K7GS22, ATP synthase F1 subunit epsilon, Sus scrofa

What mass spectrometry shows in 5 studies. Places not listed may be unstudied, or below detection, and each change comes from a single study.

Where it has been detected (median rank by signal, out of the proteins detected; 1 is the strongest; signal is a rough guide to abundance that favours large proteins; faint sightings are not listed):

- heart: no. 95 of 2400 (1 study)
- lung: no. 320 of 920 (1 study)
- liver: no. 1100 of 1900 (1 study)
- anterior pituitary cells: no. 2900 of 6400 (1 study)

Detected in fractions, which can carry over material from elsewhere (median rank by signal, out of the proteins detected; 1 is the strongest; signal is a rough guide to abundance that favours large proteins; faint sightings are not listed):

- gastric parietal cells, stimulation-associated vesicles: no. 260 of 2400 (1 study)
- gastric parietal cells, tubulovesicles: no. 300 of 2400 (1 study)